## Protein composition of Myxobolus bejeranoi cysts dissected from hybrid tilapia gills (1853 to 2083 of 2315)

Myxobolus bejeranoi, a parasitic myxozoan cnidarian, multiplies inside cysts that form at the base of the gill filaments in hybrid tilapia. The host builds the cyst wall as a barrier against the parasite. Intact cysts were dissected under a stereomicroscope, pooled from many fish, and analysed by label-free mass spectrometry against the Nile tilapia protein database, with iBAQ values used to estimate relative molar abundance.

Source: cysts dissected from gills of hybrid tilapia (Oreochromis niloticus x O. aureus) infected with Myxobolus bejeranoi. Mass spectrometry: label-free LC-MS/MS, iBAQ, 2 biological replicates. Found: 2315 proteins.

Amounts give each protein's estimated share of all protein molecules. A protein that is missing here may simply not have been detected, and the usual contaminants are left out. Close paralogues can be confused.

| Id | Accession | Name | Abundance (ppm) | Seen in |
| --- | --- | --- | --- | --- |
| farsb | ENSONIP00000026278.2 | phenylalanyl-tRNA sy | 12 | 2/2 |
| uso1 | ENSONIP00000022014.2 | USO1 vesicle transpo | 12 | 2/2 |
| gnsb | ENSONIP00000014444.2 | glucosamine (N-acetyl) | 12 | 2/2 |
| PRPS1L1 | ENSONIP00000043020.1 | phosphoribosyl | 12 | 2/2 |
| aspn | ENSONIP00000059184.1 | Oreochromis nilotic | 12 | 2/2 |
| agr1 | ENSONIP00000005626.2 | anterior gradient 1 | 12 | 2/2 |
| tcirg1b | ENSONIP00000006143.2 | V-type proton AT | 12 | 2/2 |
| galk1 | ENSONIP00000010154.2 | galactokinase 1 | 12 | 2/2 |
| agpat5 | ENSONIP00000012149.1 | 1-acylglycerol-3- | 12 | 2/2 |
| pcxb | ENSONIP00000046629.1 | pyruvate carboxylase | 12 | 2/2 |
| zgc:158803 | ENSONIP00000022714.2 | putative RNA- | 12 | 2/2 |
| pdlim7 | ENSONIP00000022401.2 | PDZ and LIM domai | 12 | 2/2 |
| trim25 | ENSONIP00000077437.1 | tripartite motif | 12 | 2/2 |
| eif3m | ENSONIP00000006973.1 | eukaryotic transla | 12 | 2/2 |
| eif2b2 | ENSONIP00000039273.1 | eukaryotic translat | 12 | 2/2 |
| prkcda | ENSONIP00000023972.2 | protein kinase C | 12 | 2/2 |
| SEC31B | ENSONIP00000050631.1 | protein transport | 12 | 2/2 |
| akt2 | ENSONIP00000067254.1 | RAC-beta serine/thr | 12 | 2/2 |
| cbsa | ENSONIP00000053773.1 | cystathionine beta- | 12 | 2/2 |
| serpinh1b | ENSONIP00000006556.1 | serpin family | 12 | 1/2 |
| pdlim5b | ENSONIP00000017614.2 | PDZ and LIM doma | 12 | 2/2 |
| mcm3 | ENSONIP00000001636.2 | minichromosome maintena | 11 | 2/2 |
| B_TRINITY_DN61578_c0_g1_i6_i1.p1 | B_TRINITY_DN61578_c0_g1_i6_i1.p1 |  | 11 | 2/2 |
| acot7 | ENSONIP00000002595.2 | acyl-CoA thioeste | 11 | 2/2 |
| rad21a | ENSONIP00000009071.2 | double-strand-br | 11 | 2/2 |
| FNBP1 | ENSONIP00000027124.1 | formin binding prot | 11 | 1/2 |
| pycr1a | ENSONIP00000006660.2 | pyrroline-5-carbo | 11 | 2/2 |
| gps1 | ENSONIP00000033998.1 | G protein pathway suppre | 11 | 2/2 |
| pcyox1 | ENSONIP00000004524.1 | prenylcysteine oxi | 11 | 2/2 |
| ATP6V1C1 | ENSONIP00000031313.1 | ATPase H+ trans | 11 | 1/2 |
| mcm2 | ENSONIP00000043776.1 | minichromosome maint | 11 | 2/2 |
| trnau1apa | ENSONIP00000005938.2 | tRNA selenocys | 11 | 1/2 |
| prkcaa | ENSONIP00000008167.2 | protein kinase C, | 11 | 2/2 |
| snx6 | ENSONIP00000030820.1 | sorting nexin 6 | 11 | 2/2 |
| ndufb7 | ENSONIP00000033875.1 | NADH:ubiquinone o | 11 | 1/2 |
| ENSONIP00000043796.1 | ENSONIP00000043796.1 |  | 11 | 2/2 |
| baiap2a | ENSONIP00000006790.2 | brain-specific a | 11 | 1/2 |
| ptpn1 | ENSONIP00000021120.2 | tyrosine-protein | 11 | 2/2 |
| EPX | ENSONIP00000078297.1 | eosinophil peroxida | 11 | 2/2 |
| ilf3b | ENSONIP00000010180.2 | interleukin enhancer | 11 | 2/2 |
| qkia | ENSONIP00000006349.2 | QKI, KH domain con | 11 | 1/2 |
| nap1l4a | ENSONIP00000052412.1 | nucleosome assemb | 11 | 2/2 |
| ENSONIP00000015815.1 | ENSONIP00000015815.1 | uncharacterized LOC100704494 | 11 | 2/2 |
| nipsnap3a | ENSONIP00000002000.1 | protein NipSnap | 11 | 1/2 |
| anp32b | ENSONIP00000022029.2 | acidic (leucine-r | 11 | 2/2 |
| ENSONIP00000024130.2 | ENSONIP00000024130.2 | LIM domain and actin-binding protein | 11 | 2/2 |
| ENSONIP00000076291.1 | ENSONIP00000076291.1 |  | 11 | 2/2 |
| AP2A2 | ENSONIP00000058094.1 | adaptor related pro | 11 | 2/2 |
| ENSONIP00000070520.1 | ENSONIP00000070520.1 | uncharacterized LOC100699500 | 11 | 2/2 |
| fermt2 | ENSONIP00000071800.1 | fermitin family | 10 | 2/2 |
| ALOX15B | ENSONIP00000027846.1 | arachidonate 15 | 10 | 2/2 |
| MYOZ1 | ENSONIP00000001302.2 | myozenin 1 | 10 | 2/2 |
| ENSONIP00000017280.1 | ENSONIP00000017280.1 | apolipoprotein Eb | 10 | 2/2 |
| MYH10 | ENSONIP00000032585.1 | myosin-10 | 10 | 2/2 |
| ppp6r2a | ENSONIP00000015015.2 | serine/threonin | 10 | 2/2 |
| ERLIN2 | ENSONIP00000063108.1 | erlin-2 | 10 | 2/2 |
| ENSONIP00000080239.1 | ENSONIP00000080239.1 | GTPase IMAP family member 4-like | 10 | 2/2 |
| ENSONIP00000003054.2 | ENSONIP00000003054.2 | granzyme B | 10 | 2/2 |
| gne | ENSONIP00000061086.1 | glucosamine (UDP-N-ac | 10 | 2/2 |
| ythdf2 | ENSONIP00000052196.1 | YTH N6-methylade | 10 | 2/2 |
| xrcc5 | ENSONIP00000055530.1 | X-ray repair cross | 10 | 2/2 |
| mybpc3 | ENSONIP00000051283.1 | myosin binding pr | 10 | 2/2 |
| llgl2 | ENSONIP00000063458.1 | LLGL scribble cell | 10 | 2/2 |
| safb | ENSONIP00000052713.1 | scaffold attachmen | 9.9 | 2/2 |
| SPTBN2 | ENSONIP00000040353.1 | spectrin beta ch | 9.9 | 2/2 |
| mccc1 | ENSONIP00000064310.1 | methylcrotonoyl-C | 9.9 | 2/2 |
| C_TRINITY_DN30829_c0_g1_i1_i1.p1 | C_TRINITY_DN30829_c0_g1_i1_i1.p1 |  | 9.9 | 2/2 |
| A_TRINITY_DN5660_c0_g1_i3_i1.p1 | A_TRINITY_DN5660_c0_g1_i3_i1.p1 |  | 9.9 | 2/2 |
| sart3 | ENSONIP00000057377.1 | spliceosome associ | 9.8 | 2/2 |
| uchl1 | ENSONIP00000072796.1 | Oreochromis nilotic | 9.8 | 2/2 |
| parvaa | ENSONIP00000013851.2 | alpha-parvin | 9.8 | 1/2 |
| ABR | ENSONIP00000065600.1 | ABR activator of RhoGE | 9.8 | 2/2 |
| srsf11 | ENSONIP00000003309.2 | serine and argini | 9.7 | 2/2 |
| ago3b | ENSONIP00000069784.1 | protein argonaute | 9.7 | 2/2 |
| ENSONIP00000063120.1 | ENSONIP00000063120.1 | SWI/SNF related, matrix associated, | 9.7 | 2/2 |
| septin15 | ENSONIP00000038212.1 | septin-7 | 9.7 | 2/2 |
| myh7l | ENSONIP00000043465.1 | myosin-7 | 9.7 | 2/2 |
| cops2 | ENSONIP00000063817.1 | COP9 signalosome su | 9.7 | 2/2 |
| ENSONIP00000024472.2 | ENSONIP00000024472.2 | paxillin | 9.6 | 2/2 |
| ccdc22 | ENSONIP00000080120.1 | coiled-coil | 9.6 | 1/2 |
| auh | ENSONIP00000031337.1 | AU RNA binding protein | 9.5 | 2/2 |
| wtap | ENSONIP00000016672.1 | WT1 associated prot | 9.5 | 2/2 |
| NBEAL2 | ENSONIP00000048185.1 | neurobeachin like | 9.4 | 2/2 |
| stxbp3 | ENSONIP00000010521.1 | syntaxin binding | 9.3 | 2/2 |
| snrnp40 | ENSONIP00000002880.2 | small nuclear ri | 9.3 | 2/2 |
| pgm5 | ENSONIP00000064407.1 | phosphoglucomutase | 9.3 | 2/2 |
| postnb | ENSONIP00000039826.1 | periostin | 9.2 | 2/2 |
| ENSONIP00000038454.1 | ENSONIP00000038454.1 | SH3 domain containing kinase binding | 9.1 | 2/2 |
| ENSONIP00000008489.2 | ENSONIP00000008489.2 | sciellin | 9.1 | 2/2 |
| rnaseh2a | ENSONIP00000047057.1 | ribonuclease H2 | 9 | 1/2 |
| CMPK2 | ENSONIP00000004602.2 | cytidine/uridine m | 9 | 2/2 |
| ssrp1a | ENSONIP00000074470.1 | structure specifi | 9 | 2/2 |
| FBN1 | ENSONIP00000081420.1 | fibrillin 1 | 9 | 2/2 |
| metap2b | ENSONIP00000022491.2 | methionyl amino | 9 | 2/2 |
| ENSONIP00000048063.1 | ENSONIP00000048063.1 | GTPase IMAP family member 7-like | 9 | 2/2 |
| vps35l | ENSONIP00000077607.1 | VPS35 endosomal pr | 8.9 | 1/2 |
| slc25a24 | ENSONIP00000051295.1 | solute carrier | 8.9 | 2/2 |
| faf1 | ENSONIP00000068034.1 | Fas associated fact | 8.8 | 2/2 |
| carm1 | ENSONIP00000007885.2 | coactivator-associate | 8.8 | 2/2 |
| acat2 | ENSONIP00000016666.2 | acetyl-CoA acetylt | 8.8 | 2/2 |
| cntfr | ENSONIP00000016502.2 | ciliary neurotrophi | 8.7 | 1/2 |
| hnrnpd | ENSONIP00000019361.2 | heterogeneous nuc | 8.7 | 1/2 |
| nup107 | ENSONIP00000060976.1 | nucleoporin 107 | 8.7 | 2/2 |
| dnm1l | ENSONIP00000037142.1 | dynamin-1-like prot | 8.7 | 2/2 |
| mffa | ENSONIP00000080363.1 | mitochondrial fiss | 8.7 | 2/2 |
| FSCN1 | ENSONIP00000010698.2 | fascin actin-bundli | 8.7 | 2/2 |
| prph | ENSONIP00000024172.1 | peripherin | 8.7 | 2/2 |
| tm9sf4 | ENSONIP00000074067.1 | transmembrane 9 s | 8.7 | 2/2 |
| pdhx | ENSONIP00000046019.1 | pyruvate dehydrogena | 8.6 | 1/2 |
| lnpep | ENSONIP00000060931.1 | leucyl and cystin | 8.6 | 2/2 |
| prkaa1 | ENSONIP00000058920.1 | Oreochromis niloti | 8.6 | 2/2 |
| f11r.1 | ENSONIP00000006822.2 | F11 receptor, tan | 8.6 | 1/2 |
| ccdc6 | ENSONIP00000034549.1 | coiled-coil domai | 8.5 | 2/2 |
| TMEM8B | ENSONIP00000073391.1 | methylcrotonoyl-C | 8.5 | 2/2 |
| rela | ENSONIP00000001932.1 | RELA proto-oncogene, N | 8.5 | 2/2 |
| gnai1 | ENSONIP00000018610.1 | guanine nucleotide | 8.5 | 2/2 |
| ugt5f1 | ENSONIP00000025906.2 | UDP glucuronosyltr | 8.5 | 2/2 |
| hsc70 | ENSONIP00000003427.1 | heat shock cognate | 8.5 | 2/2 |
| mmut | ENSONIP00000075099.1 | methylmalonyl CoA mu | 8.4 | 2/2 |
| niban2a | ENSONIP00000058022.1 | niban-like prote | 8.4 | 2/2 |
| asns | ENSONIP00000024735.2 | asparagine syntheta | 8.4 | 2/2 |
| pgm3 | ENSONIP00000052640.1 | phosphoglucomutase 3 | 8.4 | 2/2 |
| ENSONIP00000046729.1 | ENSONIP00000046729.1 |  | 8.3 | 2/2 |
| ENSONIP00000067965.1 | ENSONIP00000067965.1 |  | 8.3 | 2/2 |
| NOMO1 | ENSONIP00000037904.1 | nodal modulator 1 | 8.3 | 2/2 |
| ENSONIP00000061480.1 | ENSONIP00000061480.1 |  | 8.1 | 1/2 |
| ENSONIP00000081439.1 | ENSONIP00000081439.1 | hemicentin-2 | 8.1 | 2/2 |
| smyd1b | ENSONIP00000056850.1 | SET and MYND doma | 8.1 | 2/2 |
| ddb1 | ENSONIP00000007309.2 | damage specific DNA | 8 | 2/2 |
| ppid | ENSONIP00000001584.1 | peptidylprolyl isome | 8 | 1/2 |
| cstf2 | ENSONIP00000040656.1 | cleavage stimulatio | 7.9 | 2/2 |
| C_TRINITY_DN441923_c0_g1_i2_i1.p1 | C_TRINITY_DN441923_c0_g1_i2_i1.p1 |  | 7.9 | 2/2 |
| cpox | ENSONIP00000002155.1 | coproporphyrinogen | 7.9 | 2/2 |
| polr2b | ENSONIP00000067585.1 | RNA polymerase II | 7.8 | 2/2 |
| tomm70a | ENSONIP00000012185.2 | translocase of o | 7.8 | 2/2 |
| NCBP1 | ENSONIP00000046585.1 | nuclear cap bindin | 7.8 | 2/2 |
| ENSONIP00000040968.1 | ENSONIP00000040968.1 | serrate RNA effector molecule homolo | 7.8 | 2/2 |
| rtcb | ENSONIP00000009422.1 | RNA 2,3-cyclic p | 7.8 | 2/2 |
| ALDH18A1 | ENSONIP00000061636.1 | aldehyde dehydr | 7.8 | 2/2 |
| suclg2 | ENSONIP00000069777.1 | succinate-CoA lig | 7.8 | 2/2 |
| ENSONIP00000019637.2 | ENSONIP00000019637.2 |  | 7.8 | 2/2 |
| ENSONIP00000079329.1 | ENSONIP00000079329.1 | carnitine O-palmitoyltransferase 1, liv | 7.7 | 2/2 |
| prpf4 | ENSONIP00000081302.1 | pre-mRNA processing | 7.6 | 2/2 |
| xrcc6 | ENSONIP00000071359.1 | X-ray repair compl | 7.6 | 2/2 |
| bzw1a | ENSONIP00000052445.1 | basic leucine zip | 7.6 | 2/2 |
| mcm4 | ENSONIP00000069438.1 | minichromosome main | 7.6 | 2/2 |
| C_TRINITY_DN10609_c0_g1_i1_i1.p1 | C_TRINITY_DN10609_c0_g1_i1_i1.p1 |  | 7.6 | 2/2 |
| vapal | ENSONIP00000023268.1 | VAMP associated p | 7.6 | 2/2 |
| porb | ENSONIP00000076226.1 | P450 (cytochrome) | 7.6 | 2/2 |
| dcn | ENSONIP00000066686.1 | Oreochromis niloticu | 7.5 | 2/2 |
| as3mt | ENSONIP00000067451.1 | arsenite methyltran | 7.5 | 2/2 |
| prpf8 | ENSONIP00000064251.1 | pre-mRNA processi | 7.4 | 2/2 |
| GBE1 | ENSONIP00000048213.1 | 1,4-alpha-glucan br | 7.4 | 2/2 |
| lgals3a | ENSONIP00000024649.2 | galectin-3 | 7.4 | 2/2 |
| CNN1 | ENSONIP00000010137.2 | calponin 1, basic, sm | 7.4 | 1/2 |
| enpp1 | ENSONIP00000050669.1 | ectonucleotide py | 7.4 | 2/2 |
| pds5a | ENSONIP00000011336.2 | PDS5 cohesin associ | 7.3 | 2/2 |
| DGLUCY | ENSONIP00000076786.1 | D-glutamate cycl | 7.3 | 2/2 |
| grhl1 | ENSONIP00000004662.2 | grainyhead like tr | 7.2 | 2/2 |
| grhpra | ENSONIP00000053434.1 | glyoxylate reduct | 7.2 | 2/2 |
| nploc4 | ENSONIP00000069674.1 | NPL4 homolog, ubiqu | 7.2 | 2/2 |
| man2b1 | ENSONIP00000065494.1 | mannosidase alpha c | 7.2 | 2/2 |
| arg1 | ENSONIP00000040849.1 | arginase-1 | 7.2 | 2/2 |
| rel | ENSONIP00000003736.2 | REL proto-oncogene, | 7.2 | 2/2 |
| ENSONIP00000038896.1 | ENSONIP00000038896.1 | myosin heavy chain, fast skeletal mu | 7.2 | 2/2 |
| ENSONIP00000039257.1 | ENSONIP00000039257.1 | protein O-GlcNAcase | 7.2 | 2/2 |
| ENSONIP00000073205.1 | ENSONIP00000073205.1 | myelin basic protein-like | 7.2 | 1/2 |
| ENSONIP00000077158.1 | ENSONIP00000077158.1 |  | 7.1 | 2/2 |
| supt16h | ENSONIP00000030730.1 | SPT16 homolog, f | 7 | 2/2 |
| dctn3 | ENSONIP00000047102.1 | dynactin subunit | 6.9 | 1/2 |
| DLG3 | ENSONIP00000036350.1 | discs large MAGUK sc | 6.8 | 2/2 |
| ENSONIP00000058418.1 | ENSONIP00000058418.1 | hemoglobin subunit beta | 6.8 | 1/2 |
| ENSONIP00000028262.1 | ENSONIP00000028262.1 | low-density lipoprotein receptor | 6.8 | 1/2 |
| pdia5 | ENSONIP00000056307.1 | protein disulfide | 6.8 | 2/2 |
| lima1a | ENSONIP00000027638.1 | LIM domain and acti | 6.8 | 2/2 |
| u2af2a | ENSONIP00000068065.1 | U2 small nuclear | 6.8 | 2/2 |
| stat5b | ENSONIP00000069720.1 | signal transducer | 6.7 | 2/2 |
| ARHGAP45 | ENSONIP00000003147.2 |  | 6.7 | 2/2 |
| apbb1ip | ENSONIP00000008081.2 | amyloid beta prec | 6.6 | 1/2 |
| dkc1 | ENSONIP00000017462.2 | dyskerin pseudouri | 6.6 | 2/2 |
| ENSONIP00000020727.2 | ENSONIP00000020727.2 |  | 6.6 | 2/2 |
| TMEM43 | ENSONIP00000065347.1 | transmembrane pro | 6.6 | 2/2 |
| naa15b | ENSONIP00000070212.1 | N(alpha)-acetyltra | 6.6 | 2/2 |
| arsa | ENSONIP00000072166.1 | arylsulfatase A | 6.5 | 2/2 |
| c7b | ENSONIP00000056842.1 | complement component | 6.5 | 2/2 |
| ENSONIP00000024400.1 | ENSONIP00000024400.1 | keratin, type II cytoskeletal 8 | 6.5 | 2/2 |
| ENSONIP00000034664.1 | ENSONIP00000034664.1 | ubiquitin-like modifier-activating e | 6.5 | 2/2 |
| ptpn2b | ENSONIP00000003380.2 | tyrosine-protein | 6.5 | 2/2 |
| prpf31 | ENSONIP00000008296.2 |  | 6.5 | 2/2 |
| C_TRINITY_DN2043_c0_g2_i1_i1.p1 | C_TRINITY_DN2043_c0_g2_i1_i1.p1 |  | 6.5 | 2/2 |
| adam10a | ENSONIP00000007349.2 | ADAM metallopepti | 6.5 | 2/2 |
| ENSONIP00000035321.1 | ENSONIP00000035321.1 | nectin-2 | 6.5 | 2/2 |
| AHCYL1 | ENSONIP00000023850.1 | S-adenosylhomocyst | 6.4 | 1/2 |
| ENSONIP00000029575.1 | ENSONIP00000029575.1 |  | 6.4 | 2/2 |
| ENSONIP00000071742.1 | ENSONIP00000071742.1 | E3 ubiquitin-protein ligase TR | 6.4 | 1/2 |
| top2b | ENSONIP00000061087.1 | DNA topoisomerase | 6.4 | 2/2 |
| ddx23 | ENSONIP00000021499.2 | DEAD-box helicase | 6.4 | 2/2 |
| adss1 | ENSONIP00000015295.1 | adenylosuccinate sy | 6.3 | 2/2 |
| erap2 | ENSONIP00000066175.1 | endoplasmic retic | 6.3 | 2/2 |
| tp63 | ENSONIP00000047473.1 | tumor protein p63 | 6.3 | 2/2 |
| atp2a1l | ENSONIP00000041179.1 | sarcoplasmic/endo | 6.3 | 2/2 |
| plcd1a | ENSONIP00000033200.1 | phospholipase C de | 6.3 | 2/2 |
| irf2bp2a | ENSONIP00000012697.2 | interferon reg | 6.2 | 2/2 |
| fen1 | ENSONIP00000006202.1 | flap structure-speci | 6.2 | 1/2 |
| WAS | ENSONIP00000021271.2 | WASP actin nucleati | 6.2 | 1/2 |
| mri1 | ENSONIP00000022356.1 | methylthioribose-1- | 6.2 | 2/2 |
| mthfd1b | ENSONIP00000073606.1 | methylenetetrahydr | 6.2 | 2/2 |
| ENSONIP00000073487.1 | ENSONIP00000073487.1 | L-amino-acid oxidase | 6.2 | 2/2 |
| acad9 | ENSONIP00000076484.1 | acyl-CoA dehydrogen | 6.1 | 2/2 |
| FKBP15 | ENSONIP00000050960.1 | FKBP prolyl isomera | 6.1 | 2/2 |
| B_TRINITY_DN61948_c0_g1_i2_i1.p1 | B_TRINITY_DN61948_c0_g1_i2_i1.p1 |  | 6.1 | 2/2 |
| sf1 | ENSONIP00000019793.2 | splicing factor 1 | 6.1 | 1/2 |
| ENSONIP00000000502.2 | ENSONIP00000000502.2 | collagen alpha-1(XVII) chain | 6 | 1/2 |
| drg2 | ENSONIP00000055887.1 | developmentally reg | 6 | 2/2 |
| ENSONIP00000015786.2 | ENSONIP00000015786.2 | protein-glutamine gamma-glutamyltran | 6 | 2/2 |
| cnot1 | ENSONIP00000027489.1 | CCR4-NOT transcript | 6 | 2/2 |
| ppp2r5cb | ENSONIP00000040442.1 | serine/threonine- | 6 | 1/2 |
| matn1 | ENSONIP00000002843.2 | matrilin 1 | 6 | 1/2 |
| pmm2 | ENSONIP00000008505.1 | phosphomannomutase | 6 | 2/2 |
| myom1a | ENSONIP00000065874.1 | myomesin 1a (skel | 5.9 | 2/2 |
| ENSONIP00000059440.1 | ENSONIP00000059440.1 | nuclear GTPase SLIP-GC-like | 5.9 | 1/2 |
| ENSONIP00000051773.1 | ENSONIP00000051773.1 | EMAP like 4 | 5.9 | 2/2 |
| ENSONIP00000015693.2 | ENSONIP00000015693.2 | alpha-2-macroglobulin-like protein 1 | 5.8 | 1/2 |
| fech | ENSONIP00000069431.1 | ferrochelatase | 5.8 | 1/2 |
| ide | ENSONIP00000065921.1 | insulin-degrading en | 5.8 | 2/2 |
| akap8l | ENSONIP00000004802.2 | A-kinase anchor pr | 5.7 | 2/2 |
| cpvl | ENSONIP00000078426.1 | carboxypeptidase vi | 5.7 | 2/2 |
| LRBA | ENSONIP00000012628.2 | LPS-responsive vesic | 5.7 | 2/2 |
| nfs1 | ENSONIP00000061706.1 | NFS1 cysteine desul | 5.7 | 2/2 |
| scrn3 | ENSONIP00000010873.1 | secernin 3 | 5.7 | 2/2 |
| clptm1 | ENSONIP00000064464.1 | CLPTM1 regulator | 5.7 | 2/2 |